**Helicobacter pylori lepA – Elongation factor 4 [Q9ZM93]**

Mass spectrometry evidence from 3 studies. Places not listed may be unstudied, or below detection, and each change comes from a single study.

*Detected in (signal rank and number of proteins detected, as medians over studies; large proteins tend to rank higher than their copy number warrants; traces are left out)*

- cultured cells; no. 640 of 1100 (3 studies, 380 to 1100)

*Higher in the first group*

- trypsin shaving vs no trypsin, 10 min, unfixed cells, in shaving supernatant of live Helicobacter pylori strain J99 cells: 3.8-fold (n=4)
- trypsin shaving vs no trypsin, 20 min, unfixed cells, in shaving supernatant of live Helicobacter pylori strain J99 cells: 5.4-fold (n=4)
- trypsin shaving vs no trypsin, 30 min, unfixed cells, in shaving supernatant of live Helicobacter pylori strain J99 cells: 5.2-fold (n=4)
- trypsin shaving vs no trypsin, 10 min, PFA-fixed cells, in shaving supernatant of live Helicobacter pylori strain J99 cells: 2.1-fold (n=4)
- trypsin shaving vs no trypsin, 30 min, PFA-fixed cells, in shaving supernatant of live Helicobacter pylori strain J99 cells: 2.8-fold (n=4)